## At1g30760 Monolignol oxidoreductase AtBBE-like 13 in Arabidopsis thaliana [Q93ZA3]

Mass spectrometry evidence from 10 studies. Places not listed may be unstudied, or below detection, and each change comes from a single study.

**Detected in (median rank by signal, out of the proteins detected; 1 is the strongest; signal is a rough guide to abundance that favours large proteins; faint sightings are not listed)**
* whole plant: no. 2700 of 4800 (2 studies, 2200 to 3200)
* seedling: no. 3200 of 6200 (2 studies, 2400 to 4100)
* root: no. 3900 of 7100 (4 studies, 2800 to 5600)

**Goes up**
* apoplastic cell wall-associated proteins extracted with CaCl2 from rosettes of Arabidopsis thaliana accession Col-0; cold acclimation vs non-acclimated: 1.6× (n=4)
* seedlings of Arabidopsis thaliana Col-0; 150 mM NaCl for 2 days vs untreated, in Col-0: 2.7× (n=3)
* Arabidopsis thaliana Col-0 plants; carbon starvation vs control with carbon: 2.2× (n=4)

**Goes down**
* Arabidopsis thaliana plants; nitrogen starvation vs control with nitrogen, in atg8 nine-gene mutant: 7.3× (n=4)